Title: Bacillus subtilis 7-cyano-7-deazaguanine synthase (queC)

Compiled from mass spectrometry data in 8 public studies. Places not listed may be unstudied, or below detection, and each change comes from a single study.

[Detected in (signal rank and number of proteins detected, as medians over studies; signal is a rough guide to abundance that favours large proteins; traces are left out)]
- pellicle biofilm; #890 of 2500 (1 study)
- cultured cells; #780 of 1700 (6 studies, 500 to 990)

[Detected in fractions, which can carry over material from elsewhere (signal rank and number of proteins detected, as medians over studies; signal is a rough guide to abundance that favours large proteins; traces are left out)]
- cultured cells, soluble fraction; #430 of 1700 (1 study)

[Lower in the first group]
- crude membrane fraction of Bacillus subtilis 168 carrying pRAG3::isaA grown in LB medium | subtilin-induced IsaA production (2 h) vs non-induced | quantified only in non-induced (n=3)
- Bacillus subtilis PY79 wild-type cells | 3% ethanol (60 min) vs untreated | 1.7-fold (n=3)
- Bacillus subtilis PY79 cells with clean deletion of rsbRA-rsbS and all other stressosome components | 3% ethanol (60 min) vs untreated, in stressosome deletion strain | 2-fold (n=3)
- Bacillus subtilis PY79 cells with stop codons in rsbRA and rsbS and deletion of other stressosome components | 3% ethanol (60 min) vs untreated, in rsbRA/rsbS stop-codon strain | 2-fold (n=3)
- Bacillus subtilis 168 cells grown in LB | transition phase vs late exponential phase, wild type | 1.8-fold (n=4)
- pellicle biofilm of Bacillus subtilis NCIB 3610 | 20 h vs 8 h of biofilm growth | 1.6-fold (n=3)
- pellicle biofilm of Bacillus subtilis NCIB 3610 | 32 h vs 8 h of biofilm growth | 2.1-fold (n=3)